**TCDM_08797 Uncharacterized protein, Trypanosoma cruzi**

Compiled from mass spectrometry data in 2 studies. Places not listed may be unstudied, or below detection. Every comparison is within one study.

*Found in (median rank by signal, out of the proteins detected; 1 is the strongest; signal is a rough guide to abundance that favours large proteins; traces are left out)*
• cultured cells (Trypanosoma cruzi with Rattus norvegicus) [rank 810 of 3100 (1 study)]
• cultured cells [rank 1200 of 3400 (2 studies, 1200 to 1300)]

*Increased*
• Trypanosoma cruzi Sylvio X10 amastigotes purified from infected H9-C2 cardiomyocyte cultures vs Trypanosoma cruzi Sylvio X10 epimastigotes from axenic culture; amastigotes vs epimastigotes: 1.8× (n=4)
• Trypanosoma cruzi Sylvio X10 cell culture-derived trypomastigotes from infected H9-C2 cardiomyocyte cultures vs Trypanosoma cruzi Sylvio X10 epimastigotes from axenic culture; cell-derived trypomastigotes vs epimastigotes: 1.9× (n=4)